== ADP-ribosylation factor (VIT_14s0066g01080) in Vitis vinifera ==

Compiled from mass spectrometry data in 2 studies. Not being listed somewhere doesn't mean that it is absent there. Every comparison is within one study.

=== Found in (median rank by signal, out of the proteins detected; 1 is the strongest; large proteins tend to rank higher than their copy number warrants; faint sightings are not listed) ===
* leaf petiole  no. 1400 of 3900 (1 study)
* leaf petiole (Vitis vinifera with Grapevine red blotch virus)  no. 1600 of 4000 (1 study)
* leaf (Vitis vinifera with Grapevine red blotch virus)  no. 1600 of 3000 (1 study)
* leaf  no. 1700 of 2900 (1 study)

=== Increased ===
* veraison vs pre-veraison, in berry mesocarp of Niagara Rosada grapevine: 2.8-fold (n=3)

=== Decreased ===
* post-veraison vs pre-veraison, in berry mesocarp of Niagara Rosada grapevine: quantified only in Pre-veraison (n=3)
* post-veraison vs veraison, in berry mesocarp of Niagara Rosada grapevine: quantified only in Veraison (n=3)